== CG14043, KIF-binding protein, Drosophila melanogaster ==

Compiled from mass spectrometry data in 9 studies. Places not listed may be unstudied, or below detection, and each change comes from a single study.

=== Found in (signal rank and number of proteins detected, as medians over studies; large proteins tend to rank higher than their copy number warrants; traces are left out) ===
- testis — rank 1100 of 5700 (1 study)
- preblastoderm embryo extract — rank 1400 of 2500 (1 study)
- whole body — rank 2000 of 4900 (2 studies, 1400 to 2700)
- S2R+ cells — rank 2200 of 4200 (1 study)
- head — rank 2700 of 5800 (2 studies, 2400 to 3000)
- prepupa — rank 3800 of 6900 (1 study)
- larva — rank 3300 of 5100 (2 studies, 3100 to 3500)

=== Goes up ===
- P. entomophila infection (16 h) vs uninfected — dissected guts of adult female Drosophila melanogaster — 1.6x (n=5)